## Coproporphyrin III ferrochelatase (hemH) in Staphylococcus aureus

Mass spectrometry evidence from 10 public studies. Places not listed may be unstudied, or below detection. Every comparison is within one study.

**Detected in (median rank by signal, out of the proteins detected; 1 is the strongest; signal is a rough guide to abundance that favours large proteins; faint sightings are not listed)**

- cultured cells; no. 520 of 1300 (8 studies, middle half 480 to 590)

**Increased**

- SS1045B (0.5 uM, 18 h) vs DMSO vehicle [culture supernatant (secretome) of methicillin-resistant Staphylococcus aureus MRSA-1369 grown in chemically defined medium]: 1.7x (n=3)

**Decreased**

- crizotinib (0.5x MIC, 2 h) vs untreated [S. aureus Newman cultured in TSB]: 1.6x (n=3)

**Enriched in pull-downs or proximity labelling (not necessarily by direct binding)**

- 6 µM L15 probe vs DMSO [Staphylococcus aureus USA300 Lac (JE2) cells, UV-irradiated, biotin-clicked and streptavidin-enriched]: 2.3x (n=4)